Title: RPA2 (Replication protein A2), Bos taurus

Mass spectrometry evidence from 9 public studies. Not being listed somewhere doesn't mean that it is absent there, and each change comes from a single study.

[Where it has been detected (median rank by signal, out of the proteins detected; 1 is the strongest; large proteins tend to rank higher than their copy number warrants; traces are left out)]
- submandibular gland	rank 1100 of 3100 (1 study)
- testis	rank 2100 of 4400 (1 study)
- blastocyst	rank 1600 of 2300 (1 study)
- kidney	rank 2500 of 5200 (1 study)
- anterior pituitary	rank 2100 of 3800 (1 study)
- rumen epithelium	rank 1900 of 3000 (1 study)
- granulosa cells	rank 2300 of 4100 (1 study)
- myoblasts	rank 2700 of 4800 (1 study)

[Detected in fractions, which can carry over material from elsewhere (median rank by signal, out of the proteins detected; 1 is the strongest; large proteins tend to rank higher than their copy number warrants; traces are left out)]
- endometrium, decellularized extracellular matrix	rank 430 of 1900 (1 study)
- oviduct, decellularized extracellular matrix	rank 670 of 2500 (1 study)

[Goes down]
- conventional differentiation medium vs undifferentiated myoblasts in myoblast medium [primary bovine myoblast lines derived from skeletal muscle and expanded in culture]: 1.7× (n=2)